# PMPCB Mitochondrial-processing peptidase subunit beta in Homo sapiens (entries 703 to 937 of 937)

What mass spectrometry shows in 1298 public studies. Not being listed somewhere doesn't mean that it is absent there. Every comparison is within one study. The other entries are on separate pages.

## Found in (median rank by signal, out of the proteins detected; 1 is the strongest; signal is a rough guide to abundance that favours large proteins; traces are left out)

* epithelium overlying fibroblastic foci — no. 1800 of 2500 (1 study)
* pleura — no. 2600 of 5500 (1 study)
* sensorimotor cortex — no. 2000 of 3200 (1 study)
* anterior lens capsule — no. 2600 of 5500 (1 study)
* muscle-tendon tissue — no. 1900 of 3000 (1 study)
* epidermis — no. 1800 of 2600 (1 study)
* monocytes — no. 2100 of 3400 (2 studies, 1600 to 2500)
* frontal lobe — no. 1900 of 2900 (1 study)
* skin — no. 2600 of 5200 (3 studies, 1500 to 3100)
* AC16 cells (Homo sapiens with Severe acute respiratory syndrome coronavirus 2) — no. 2400 of 4400 (1 study)
* MDA-MB-231-LM2 cells — no. 2700 of 5600 (1 study)
* myoblasts (Homo sapiens with Zika virus) — no. 2100 of 3300 (1 study)
* vertebra — no. 2800 of 5700 (1 study)
* premotor cortex — no. 2200 of 3700 (1 study)
* high-grade glioma — no. 2500 of 4600 (1 study)
* thyroid gland — no. 2400 of 4100 (2 studies, 2300 to 2400)
* bone marrow mesenchymal progenitor cells — no. 2200 of 3500 (1 study)
* OVCAR-8 cells — no. 2900 of 6300 (2 studies, 2500 to 3400)
* pancreatic ductal adenocarcinoma xenograft (Homo sapiens with Mus musculus) — no. 2000 of 2800 (1 study)
* middle temporal gyrus — no. 2100 of 3200 (1 study)
* platelets — no. 2300 of 3800 (2 studies, 2200 to 2300)
* HFFF-TERT fibroblasts (Homo sapiens with human cytomegalovirus) — no. 2800 of 5800 (1 study)
* IMR-32 cells — no. 2100 of 3200 (1 study)
* aortic valve — no. 2300 of 3800 (1 study)
* coronary artery smooth muscle cells — no. 2300 of 3800 (1 study)
* temporal lobe — no. 2300 of 3800 (1 study)
* stem cell-derived islets — no. 2600 of 4700 (1 study)
* tonsil — no. 2300 of 3600 (2 studies, 1400 to 3100)
* intermediate monocytes — no. 2400 of 4100 (1 study)
* KM12 cells — no. 2800 of 5500 (2 studies, 1900 to 3700)
* low-density neutrophils — no. 2200 of 3200 (1 study)
* bile duct — no. 2600 of 4600 (1 study)
* HCC1937 cells — no. 2400 of 4100 (1 study)
* craniopharyngioma — no. 2300 of 3600 (1 study)
* nasal epithelium ALI culture — no. 2500 of 4300 (1 study)
* ECRF24 cells — no. 2200 of 3300 (1 study)
* nasal epithelium ALI culture (Homo sapiens with Severe acute respiratory syndrome coronavirus 2) — no. 2500 of 4300 (1 study)
* pelvis — no. 2900 of 5400 (1 study)
* oral squamous cell carcinoma — no. 2600 of 4600 (1 study)
* pancreatic cancer cell lines — no. 2400 of 3500 (1 study)
* A549-ACE2 cells (Homo sapiens with Severe acute respiratory syndrome-related coronavirus) — no. 3100 of 5700 (1 study)
* mature monocyte-derived dendritic cells (Homo sapiens with human herpesvirus 1) — no. 2500 of 3800 (1 study)
* pelvis bone marrow — no. 3100 of 5500 (1 study)
* neutrophils — no. 3000 of 5000 (1 study)
* occipital cortex — no. 2600 of 3800 (1 study)
* urinary bladder — no. 2900 of 4600 (1 study)
* skull bone marrow — no. 3000 of 4300 (1 study)
* vertebra bone marrow — no. 3600 of 5400 (1 study)
* TIG-3 cells — no. 4000 of 6700 (1 study)
* LM2 cells — no. 4200 of 7400 (1 study)

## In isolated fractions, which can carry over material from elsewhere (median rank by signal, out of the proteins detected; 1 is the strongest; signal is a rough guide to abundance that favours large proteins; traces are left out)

* SH-SY5Y cells, mitochondria — no. 79 of 3000 (1 study)
* K562 cells, mitochondria — no. 99 of 3100 (1 study)
* K562 cells, mitochondria soluble fraction — no. 120 of 2200 (1 study)
* U2OS cells, mitochondria — no. 140 of 2100 (1 study)
* HEK293 cells, mitochondria — no. 190 of 2900 (7 studies, 89 to 370)
* HEK293T cells, mitochondria — no. 200 of 2800 (3 studies, 160 to 220)
* HCT116 cells, mitochondria — no. 120 of 1000 (1 study)
* middle frontal gyrus, membranes — no. 160 of 1700 (1 study)
* umbilical vein endothelial cells, mitochondria (Homo sapiens with Acinetobacter baumannii) — no. 240 of 2600 (1 study)
* U2OS cells, mitochondrial membranes — no. 290 of 3600 (1 study)
* U2OS cells, mitochondria-enriched membranes — no. 320 of 3900 (1 study)
* induced pluripotent stem cells, mitochondria-enriched membranes — no. 320 of 3300 (1 study)
* IMR-90 cells, insoluble fraction — no. 490 of 7300 (1 study)
* MDA-MB-231 cells, membranes — no. 380 of 4300 (1 study)
* liver, mitochondria — no. 130 of 520 (1 study)
* LAPC-4 cells, extracellular vesicles — no. 490 of 5600 (1 study)
* HepG2 cells, mitochondria — no. 270 of 1700 (1 study)
* fibroblasts, mitochondria — no. 320 of 2300 (1 study)
* HEK293 cells, soluble fraction — no. 470 of 4300 (1 study)
* HAP1 cells, mitochondria — no. 370 of 2700 (1 study)
* umbilical vein endothelial cells, mitochondria — no. 400 of 2900 (1 study)
* HD-MB03 cells, nucleus — no. 350 of 2200 (1 study)
* HEK293F cells, microsomes — no. 460 of 3500 (1 study)
* MIA PaCa-2 cells, soluble fraction — no. 410 of 2000 (1 study)
* fibroblasts, mitochondria-enriched membranes — no. 520 of 3100 (1 study)
* glioblastoma cells, mitochondria-associated membranes — no. 850 of 7500 (1 study)
* PC-3 cells, membranes — no. 680 of 4600 (1 study)
* HCT116 cells, nucleus — no. 670 of 4100 (2 studies, 420 to 930)
* myeloma plasma cells, cell surface — no. 470 of 2000 (1 study)
* liver, RIPA-soluble fraction — no. 500 of 2200 (1 study)
* NCCIT cells, membranes — no. 680 of 3400 (1 study)
* HEK293T cells, lysosomes — no. 630 of 2700 (1 study)
* adipocytes, mitochondria — no. 560 of 2000 (1 study)
* HEK293 cells, nucleoplasm — no. 770 of 3700 (2 studies, 670 to 870)
* IMR-90 cells, soluble fraction — no. 1100 of 7100 (1 study)
* HCT116 cells, cytoplasm — no. 750 of 3200 (1 study)
* engineered vascular tissue, ECM-enriched extract (guanidine) — no. 1200 of 7800 (1 study)
* HEK293F cells, cytoplasm — no. 1000 of 5700 (1 study)
* N/TERT keratinocytes, cell surface — no. 740 of 2800 (1 study)
* kidney organoids, cellular fraction — no. 930 of 4100 (1 study)
* iPSC-derived cortical neurons, insoluble fraction — no. 830 of 3200 (1 study)
* fibroblasts, organelles — no. 1200 of 6700 (1 study)
* K562 cells, mitochondria insoluble fraction — no. 770 of 2700 (1 study)
* RPMI 8226 cells, cell surface — no. 800 of 2900 (2 studies, 680 to 920)
* engineered vascular tissue, soluble extract — no. 1400 of 8100 (1 study)
* Huh7 cells, cytoplasm — no. 1200 of 5700 (1 study)
* fibroblasts, organelles (Homo sapiens with Murine respirovirus) — no. 1400 of 6700 (1 study)
* K562 cells, NP-40-soluble fraction — no. 1200 of 5400 (1 study)
* liver, low-speed pellet — no. 1000 of 3600 (1 study)
* plasma cells, cell surface — no. 1000 of 3500 (1 study)
* 16HBE14o- cells, microvesicles — no. 1100 of 3800 (1 study)
* foreskin fibroblasts, cytoplasm — no. 1400 of 5900 (1 study)
* fibroblasts, nucleus — no. 1500 of 6600 (1 study)
* angular gyrus, sarkosyl-insoluble fraction — no. 1700 of 7500 (1 study)
* HBEC34-KT cells, culture medium — no. 1500 of 5000 (1 study)
* fibroblasts, nucleus (Homo sapiens with Murine respirovirus) — no. 1700 of 6600 (1 study)
* cerebral cortex, synaptoneurosomes — no. 1500 of 5400 (1 study)
* spinal cord, synaptoneurosomes — no. 1600 of 5500 (1 study)

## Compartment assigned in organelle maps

* mitochondrion — U2OS cells, NCI-H1975 cells, NCI-H2009 cells, Flp-In 293 cells, MRC-5 cells, fibroblasts, HFFF2 cells, liver, HEK293 cells, SGBS adipocytes, THP-1 cells, iNeurons, iPSC-CMs, CFBE41o- cells, A549 cells

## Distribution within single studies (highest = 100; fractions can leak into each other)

* biliary tract cancer cell lines 100, autonomic ganglia cancer cell lines 86, bone cancer cell lines 81, liver cancer cell lines 75, down to kidney cancer cell lines 52
* induced pluripotent stem cells 100, neural progenitor cells 38, cortical neurons 23
* HL-60 cells 100, Kasumi-1 cells 65, PLB-985 cells 63, MM6 cells 54, down to OCI-AML2 cells 31
* SK-MEL-1 cells 100, SK-MEL-3 cells 96, G-361 cells 85, SH-4 cells 77, down to RPMI-7951 cells 49
* KYSE-270 cells 100, SU.86.86 cells 50, TT cells 23, COR-L24 cells 21
* fractions of trophectoderm stem cells: nanovesicles 100, whole 34
* HepG2 cells 100, HuH-6 cells 80, Hep3B cells 75, Huh7 cells 68, down to HLF cells 38
* SW1990 cells 100, AsPC-1 cells 88, Panc 10.05 cells 65, MIA PaCa-2 cells 58, down to PANC-1 cells 46
* HepG2 cells 100, Huh-6 cells 80, Hep3B cells 75, Huh7 cells 68, down to HLF cells 38
* GIN28 cells 100, GIN31 cells 86, GIN8 cells 68, astrocytes 45
* KURAMOCHI cells 100, OVSAHO cells 80, A2780 cells 73, NIH:OVCAR-3 cells 63, down to ES-2 cells 47
* fractions of neural stem cells: cytosol 100, whole 93, nucleus 29
* MCF10A cells 100, BT-549 cells 59, MDA-MB-231 cells 30
* fractions of HEK293T cells: whole 100, REEP5-positive ER membrane vesicles 33, microsomes 26
* fractions of HEK293T cells: whole 100, SEC61b-positive ER membrane vesicles 38, microsomes 23
* fractions of MDA-MB-231 cells: motile vesicles 100, large extracellular vesicles 42, blebbisomes 38, small extracellular vesicles 7

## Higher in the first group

* adrenocortical tumour vs normal adrenal tissue [adrenal gland tissue from children]: 1.5-fold (n=32)
* EBV infection (2 days) vs uninfected [primary B cells isolated from human peripheral blood and cultured]: 1.3-fold (n=3)
* EBV infection (4 days) vs uninfected [primary B cells isolated from human peripheral blood and cultured]: 1.8-fold (n=3)
* EBV infection (7 days) vs uninfected [primary B cells isolated from human peripheral blood and cultured]: 1.8-fold (n=3)
* EBV infection (14 days) vs uninfected [primary B cells isolated from human peripheral blood and cultured]: 1.8-fold (n=3)
* EBV infection (28 days) vs uninfected [primary B cells isolated from human peripheral blood and cultured]: 1.6-fold (n=3)
* primary colorectal cancer tumour vs normal colon tissue [formalin-fixed paraffin-embedded tissue from colorectal cancer patients]: 1.5-fold (n=16)
* rosiglitazone vs solvent control [adipocytes differentiated in culture from stromal vascular fraction cells of human subcutaneous adipose tissue]: 2.6-fold (n=7)
* neoplastic parenchyma vs histologically healthy acinar parenchyma [microdissected parenchymal regions of pancreas from pancreatic ductal adenocarcinoma patients]: 2.4-fold (n=9)
* narciclasine (24 h) vs DMSO [human HMC3 microglial cells]: 1.6-fold (n=3)
* Torin2 (24 h) vs DMSO [human HMC3 microglial cells]: 1.9-fold (n=3)
* iPSC 201B7 vs parental dermal fibroblasts [human induced pluripotent stem cells 201B7 vs human dermal fibroblasts HDF1388 in culture]: 2-fold (n=3)
* JC polyomavirus infection (day 21) vs mock infection [small extracellular vesicles from the supernatant of human iPSC-derived astrocytes]: 2.7-fold (n=4)
* day 60 vs day 5 of maturation, wild type [human iPSC-derived cardiomyocytes]: 2-fold (n=3)
* day 60 vs day 5 of maturation, cTnC D65A mutant [human iPSC-derived cardiomyocytes]: 1.9-fold (n=3)
* day 13 of differentiation vs day 0 iPSCs [human Ff-I01 iPSCs differentiated into hepatocyte-like cells in 2D culture]: 1.4-fold (n=3)
* day 17 of differentiation vs day 0 iPSCs [human Ff-I01 iPSCs differentiated into hepatocyte-like cells in 2D culture]: 2.4-fold (n=2)
* day 21 of differentiation vs day 0 iPSCs [human Ff-I01 iPSCs differentiated into hepatocyte-like cells in 2D culture]: 1.6-fold (n=3)
* imatinib-resistant ImR vs parental K562, both drug-free [human K562 chronic myeloid leukemia cells and their imatinib-resistant derivative ImR]: 1.4-fold (n=4)
* chromophobe renal cell carcinoma tumour vs adjacent healthy kidney tissue [adjacent non-tumour kidney tissue from patients with chromophobe renal cell carcinoma]: 1.8-fold (n=10)
* MALAT1 knockdown vs negative control [human LM3 hepatocellular carcinoma cells]: 1.6-fold (n=3)
* co-culture with neural progenitor cells vs spheroids alone [human MCF-7 breast cancer cells FACS-sorted from 3D spheroids]: 1.4-fold (n=4)
* palbociclib (7 days) vs DMSO, in serum-containing medium [human MDA-MB-231 breast cancer cells]: 1.3-fold (n=2)
* palbociclib (7 days) vs DMSO, serum-free medium for the last 24 h [human MDA-MB-231 breast cancer cells]: 1.5-fold (n=3)
* E14 (1 µM, 18 h) vs DMSO [human MM.1S multiple myeloma cells]: 1.8-fold (n=4)
* acinar cell carcinoma vs normal [formalin-fixed paraffin-embedded pancreas tissue from people]: 2.2-fold (n=9)
* pancreatoblastoma vs normal [formalin-fixed paraffin-embedded pancreas tissue from people]: 1.9-fold (n=9)
* day 8 vs day 0 of neuronal induction, 3D culture [human ReNcell neural stem cells differentiated into neurons]: 1.3-fold (n=2)
* differentiation for 10 days vs undifferentiated, wild type [human SH-SY5Y neuroblastoma cells]: 1.7-fold (n=3)
* FB23-2 (8 µM, 24 h) vs DMSO [patient-derived SU-DIPGXIII diffuse midline glioma cells]: 1.8-fold (n=3)
* chronic vs acute stimulation at day 8 [in vitro stimulated primary human T cells]: 2-fold (n=3)
* PMA-differentiated M0 macrophages vs undifferentiated THP-1 monocytes [PMA-differentiated human THP-1 macrophages vs human THP-1 cells]: 1.9-fold (n=3)
* TBXT-inhibiting DARPin D4 vs control DARPin E3_5, both with non-targeting sgRNA [human UM-Chor1 chordoma cells expressing Cas9]: 1.6-fold (n=3)

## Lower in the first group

* BT-549 triple-negative breast cancer cells vs non-tumorigenic MCF-10A cells [human BT-549 breast cancer cells vs human MCF-10A breast epithelial cells]: 1.7-fold (n=9)
* RS-35d (20 µM, 24 h) vs DMSO vehicle [human BxPC-3 pancreatic ductal adenocarcinoma cells]: 1.7-fold (n=3)
* 3D culture vs 2D culture [human C3A hepatocellular carcinoma cells]: 1.6-fold (n=3)
* hESC-macrophage engraftment vs no macrophages, day 3 [engineered cardiac microtissues from human embryonic stem cell-derived cardiomyocytes and fibroblasts]: 1.7-fold (n=7)
* hESC-macrophage engraftment vs no macrophages, day 14 [engineered cardiac microtissues from human embryonic stem cell-derived cardiomyocytes and fibroblasts]: 1.6-fold (n=9)
* day 43 vs day 0 of differentiation [human cerebral organoids derived from stem cells]: 1.3-fold (n=4)
* day 70 vs day 0 of differentiation [human cerebral organoids derived from stem cells]: 1.6-fold (n=4)
* day 120 vs day 0 of differentiation [human cerebral organoids derived from stem cells]: 1.6-fold (n=4)
* embryoid body differentiation vs undifferentiated stem cells [embryoid bodies differentiated from human HS980 embryonic stem cells vs human HS980 embryonic stem cells]: 1.4-fold (n=3)
* CSC-enriched spheroids in serum-free 3D culture vs adherent parental cells in serum-containing medium [human HCT116 colorectal cancer cells]: 1.9-fold (n=3)
* LYSET knockout vs wild type [lysosomes purified from human HEK293T cells]: 2.6-fold (n=3)
* HNF4A DNA-binding domain deletion vs wild type, at day 9 [hepatic progenitor cells (day 9 of differentiation) derived from human embryonic stem cells]: 2.4-fold (n=4)
* HNF4A DNA-binding domain deletion vs wild type, at day 16 [immature hepatocytes (day 16 of differentiation) derived from human embryonic stem cells]: 1.9-fold (n=4)
* elesclomol with CuCl2 vs vehicle (DMSO) [human HT-1080 fibrosarcoma cells]: 1.5-fold (n=3)
* day 7 vs day 0 of differentiation [human imBMEP-A immortalized bone marrow erythroid progenitor cells]: 1.6-fold (n=8)
* day 12 vs day 0 of neuronal differentiation [H9 human embryonic stem cells differentiating into induced neurons by NGN2 induction]: 1.4-fold (n=2)
* MYLIP knockdown vs non-targeting control [lysosomes isolated by Lyso-IP from human K562 CRISPRi cells (total lysosomal extract)]: 1.4-fold (n=3)
* CL1-5 cell line vs CL1-0 cell line [membrane proteins from human lung adenocarcinoma cell lines]: quantified only in CL1-0 (n=3)
* TR-57 (150 nM, 48 h) vs DMSO vehicle [human MDA-MB-231 triple-negative breast cancer cells]: 6.1-fold (n=11)
* MDA-MB-231 triple-negative breast cancer cells vs non-tumorigenic MCF-10A cells [human MDA-MB-231 breast cancer cells vs human MCF-10A breast epithelial cells]: 3.3-fold (n=9)
* 5 uM brequinar (7 days) vs DMSO [human PaTu-8902 pancreatic cancer cells]: 1.3-fold (n=3)
* PC3 prostate cancer cells vs benign RWPE-1 cells, both in MEM [human PC3 prostate cancer cells vs human RWPE-1 benign prostate epithelial cells]: 1.6-fold (n=3)
* TNF plus cycloheximide (24 h) vs before treatment [culture supernatant of human THP-1 cells]: 4.8-fold (n=4)
* H2O2 (5 min) vs untreated [chromatin fraction of human U2OS cells]: 2.1-fold (n=4)
* H2O2 (20 min) vs untreated [chromatin fraction of human U2OS cells]: 2.3-fold (n=4)

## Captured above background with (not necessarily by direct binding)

* V5-MX2 pull-down vs V5-EGFP pull-down, both after IFNα [anti-V5 pull-downs from human A549 cells expressing doxycycline-induced V5-tagged proteins]: quantified only in MX2 IFN (n=3)
* 3xFLAG-AMBRA1 pull-down vs 3xFLAG alone [anti-FLAG pull-downs from human BT-12 atypical teratoid rhabdoid tumor cells]: quantified only in BT12 AMBRA1 (n=5)
* 3xFLAG-AMBRA1 pull-down vs 3xFLAG alone [anti-FLAG pull-downs from human CHLA-266 atypical teratoid rhabdoid tumor cells]: 2.8-fold (n=5)
* full-length MKLP2-GFP pull-down vs GFP alone [GFP pull-downs from human cells]: quantified only in MKLP2 full-length (n=3)
* RPAP3 BioID vs EGFP BioID, with FBS [streptavidin pull-downs of BioID-labelled proteins from human Flp-In T-REx 293 cells]: 2.2-fold (n=3)
* UXT BioID vs EGFP BioID, with FBS [streptavidin pull-downs of BioID-labelled proteins from human Flp-In T-REx 293 cells]: 2.5-fold (n=3)
* UXT BioID vs EGFP BioID, starvation [streptavidin pull-downs of BioID-labelled proteins from human Flp-In T-REx 293 cells]: 2.7-fold (n=3)
* HA lysosome IP vs FLAG control IP, both DMSO-treated [lysosome immunoprecipitates (LysoIP, HA-tagged) from patient-derived glioblastoma stem-like cells vs FLAG-tag control immunoprecipitates from patient-derived glioblastoma stem-like cells]: 2.2-fold (n=4)
* UV crosslinked vs non-crosslinked [poly(A) RNA-bound proteins from mitochondria isolated from 4-thiouridine-labelled human HEK293e cells]: quantified only in crosslinked (n=3)
* SH-SZT2 pull-down (starved) vs SH-GFP pull-down [anti-Strep pull-downs from human HEK293 Flp-In T-REx cells inducibly expressing SH-tagged bait]: quantified only in SZT2 starved (n=6)
* HA-ALR pull-down vs mock pull-down [anti-HA immunoprecipitates from human HEK293 Flp-In T-REx cells lysed under native conditions]: quantified only in ALR-HA (n=4)
* HA-CCDC127 pull-down vs mock, both in FAM136A knockout cells [anti-HA immunoprecipitates from human HEK293 Flp-In T-REx FAM136A knockout cells grown on glucose]: 2.4-fold (n=4)
* CPOX-HA pull-down vs mock [anti-HA pull-downs from human HEK293 cells]: 2.2-fold (n=4)
* ubiquitin pull-down vs empty beads [Strep-Tactin pull-downs from human HEK293T cell lysate]: 46-fold (n=3)
* Strep-tagged ubiquitin pull-down vs empty beads [Strep-Tactin pull-downs from human HEK293T whole cell extract]: 8.6-fold (n=3)
* FAM134C homodimer pull-down vs Venus fragments alone [anti-GFP pull-downs from human HEK293T cells transiently expressing split-Venus fragments]: 2.4-fold (n=3)
* SFB-FAM134B pull-down vs SFB-empty pull-down, both with non-targeting siRNA [pull-downs of SFB-tagged proteins from human HEK293T cells]: 2.7-fold (n=3)
* lysosomal APEX2 (LAMP1) vs cytosolic APEX2 (NES) [streptavidin pull-downs of APEX2-biotinylated proteins from human HEK293T cells]: 2.8-fold (n=3)
* APEX-p62 pull-down vs APEX alone [APEX proximity-labelling pull-downs from human HEK293T cells]: 2.2-fold (n=5)
* AIFM1-HA pull-down vs mock [anti-HA pull-downs from human HEK293T AIFM1 knockout cells]: 3.3-fold (n=4)
* AKAP2 pull-down vs empty vector pull-down [Strep-Tactin pull-downs from human HEK293T cells]: 2.3-fold (n=3)
* single-stranded DNA oligomer 033 pull-down vs beads only [lysates of interferon-treated, differentiated HBV-replicating HepG2H1.3 cells, pulled down with streptavidin beads]: 44-fold (n=4)
* single-stranded DNA oligomer 034 pull-down vs beads only [lysates of interferon-treated, differentiated HBV-replicating HepG2H1.3 cells, pulled down with streptavidin beads]: 15-fold (n=4)
* single-stranded DNA oligomer 035 pull-down vs beads only [lysates of interferon-treated, differentiated HBV-replicating HepG2H1.3 cells, pulled down with streptavidin beads]: 10-fold (n=4)
* double-stranded DNA oligomer 033 pull-down vs beads only [lysates of interferon-treated, differentiated HBV-replicating HepG2H1.3 cells, pulled down with streptavidin beads]: 15-fold (n=4)
* double-stranded DNA oligomer 034 pull-down vs beads only [lysates of interferon-treated, differentiated HBV-replicating HepG2H1.3 cells, pulled down with streptavidin beads]: 3.4-fold (n=4)
* G3BP1-APEX vs NES-APEX pull-down, both with QUMA-1 and arsenate stress [streptavidin pull-downs of APEX-biotinylated proteins from tetracycline-induced human U2OS cells under sodium arsenate stress]: 2.5-fold (n=4)

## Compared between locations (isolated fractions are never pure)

* immune-enriched vs tumor-enriched cellular neighborhood [archival FFPE triple-negative breast cancer tissue, laser-microdissected cellular neighborhoods]: 2.2-fold lower (n=4)
* membrane/organelle fraction vs cytosol, resting cells [Homo sapiens CD4+ T cells]: 3.3-fold higher (n=3)
* nucleus vs cytoplasm in mock-infected cells [Homo sapiens cultured cells]: 3.2-fold lower (n=4)
* cultured fibroblasts vs cultured keratinocytes [Homo sapiens]: 2.5-fold lower (n=5)
* fibroblasts vs iPSCs [Homo sapiens]: 1.4-fold lower (n=3)
* nuclear vs cytoplasmic fraction, mock-infected [Homo sapiens foreskin fibroblasts]: 5.9-fold lower (n=3)
* nuclear fraction vs cytoplasmic fraction [Homo sapiens HEK293F cells]: 6.2-fold lower (n=4)
* microsomes vs cell lysate [human HEK293T cells expressing cleavable epitope-tagged REEP5]: 3.7-fold lower (n=3)
* microsomes vs cell lysate [human HEK293T cells expressing cleavable epitope-tagged SEC61b]: 4.2-fold lower (n=3)
* HepG2 cells vs PH5CH hepatocytes [Homo sapiens]: 1.8-fold higher (n=3)
* HT-29 cells vs iPSCs [Homo sapiens]: 1.4-fold higher (n=3)
* neurites vs somata, wild-type ZNF804A [Homo sapiens iPSC-derived cortical neurons]: 1.5-fold lower (n=5)
* 30,000 g pellet vs 10,000 g pellet [extracellular vesicles from conditioned medium of human Jurkat cells]: 7.4-fold lower (n=3)
* 100,000 g pellet vs 10,000 g pellet [extracellular vesicles from conditioned medium of human Jurkat cells]: 8.4-fold lower (n=3)
* KURAMOCHI vs NIHOVCAR3 cells [Homo sapiens]: 1.6-fold higher (n=6)
* KURAMOCHI vs CAOV3 cells [Homo sapiens]: 2-fold higher (n=6)
* liver sinusoidal endothelial cells vs hepatocytes [Homo sapiens]: 2.5-fold lower (n=3)
* MoVes vs small EVs [extracellular vesicles from human MDA-MB-231 breast cancer cells]: 15-fold higher (n=3)
* nucleus vs whole cell input [human neural stem cells]: 3.2-fold lower (n=4)
* nucleus vs cytosol [human neural stem cells]: 3.3-fold lower (n=4)
* PC3 vs 22RV1 cells, both vehicle controls in full medium [Homo sapiens]: 1.8-fold higher (n=2)
* SCC-25 cells vs HSC-6 cells [Homo sapiens]: 2-fold higher (n=3)
* extracellular vesicles vs whole cell lysate [Homo sapiens trophectoderm stem cells]: 2.8-fold lower (n=6)
* white matter vs cortex in control brain [laser-microdissected formalin-fixed post-mortem human brain tissue]: 2.1-fold lower (n=3)

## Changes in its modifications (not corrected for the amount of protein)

* T45 phosphorylation (O75439): 10% serum (10 min) vs untreated [human ML-1 cells]: 86-fold higher (n=4)